# Oryctolagus cuniculus RPL4 (Large ribosomal subunit protein uL4)

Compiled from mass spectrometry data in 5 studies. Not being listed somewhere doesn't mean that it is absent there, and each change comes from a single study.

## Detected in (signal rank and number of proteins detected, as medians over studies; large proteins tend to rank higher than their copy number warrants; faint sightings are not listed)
• liver (Oryctolagus cuniculus with Rabbit haemorrhagic disease virus)  #79 of 1200 (1 study)
• heart left ventricle  #650 of 4300 (1 study)
• liver  #320 of 800 (3 studies, 110 to 400)

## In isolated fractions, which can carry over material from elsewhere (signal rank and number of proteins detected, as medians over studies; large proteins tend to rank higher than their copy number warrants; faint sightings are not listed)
• brain, extracellular vesicles  #250 of 1600 (1 study)